I79_011313 – Heterogeneous nuclear ribonucleoprotein F in Cricetulus griseus

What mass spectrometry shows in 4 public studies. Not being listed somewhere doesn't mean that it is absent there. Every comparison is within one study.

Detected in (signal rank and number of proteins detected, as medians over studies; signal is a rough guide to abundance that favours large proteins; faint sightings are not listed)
- CHO-K1GS cells | rank 1400 of 4700 (1 study)
- CHO-K1 cells | rank 1700 of 4400 (3 studies, 1100 to 2200)

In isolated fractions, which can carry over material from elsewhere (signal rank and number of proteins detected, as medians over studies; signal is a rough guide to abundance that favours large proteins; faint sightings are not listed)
- CHO cells, subcellular fractions pooled | rank 930 of 4600 (1 study)